## Aedes aegypti EF-hand domain-containing protein (5569183)

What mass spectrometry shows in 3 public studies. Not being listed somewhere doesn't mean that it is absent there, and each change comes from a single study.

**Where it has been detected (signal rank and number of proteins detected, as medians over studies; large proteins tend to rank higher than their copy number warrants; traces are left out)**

- Aag-2 cells: rank 120 of 1400 (1 study)
- Aag-2 cells (Aedes aegypti with Chikungunya virus): rank 160 of 1300 (1 study)
- midgut: rank 500 of 2900 (1 study)
- larva: rank 490 of 860 (1 study)